== NADH-ubiquinone oxidoreductase subunit NUO2 (NUO2) in Candida albicans ==

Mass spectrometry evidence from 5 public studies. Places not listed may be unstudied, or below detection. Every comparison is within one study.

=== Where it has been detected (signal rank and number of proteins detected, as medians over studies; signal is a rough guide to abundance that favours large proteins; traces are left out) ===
* cultured cells; #730 of 3600 (3 studies, 440 to 970)
* bone marrow-derived macrophages (Mus musculus with Candida albicans); #1900 of 9300 (1 study)

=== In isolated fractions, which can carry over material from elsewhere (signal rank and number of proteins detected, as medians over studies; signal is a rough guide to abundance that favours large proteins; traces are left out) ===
* cultured cells, mitochondria; #180 of 2000 (1 study)

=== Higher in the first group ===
* Candida albicans SC5314 cells | Spider medium vs YNB minimal medium | 1.9× (n=4)